**Lint-1 – L(3)mbt interacting protein 1, isoform A in Drosophila melanogaster**

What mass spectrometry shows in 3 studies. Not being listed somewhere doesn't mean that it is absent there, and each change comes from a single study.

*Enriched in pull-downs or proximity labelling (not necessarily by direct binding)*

- DNA pull-downs of in vitro assembled chromatin from Drosophila melanogaster embryo extract incubated with adult head nuclear extract | meta-loop anchor L34_A39 DNA vs control DNA pull-down | 2.8× (n=3)
- anti-dCoREST pull-downs from nuclear extracts of Drosophila melanogaster S2 cells | anti-dCoREST pull-down vs IgG control | 540× (n=4)
- anti-FLAG pull-downs from nuclear extracts of Drosophila S2 cells | FLAG-dIntS13 wild-type pull-down vs naive cells pull-down | quantified only in dIntS13 wild type (n=3)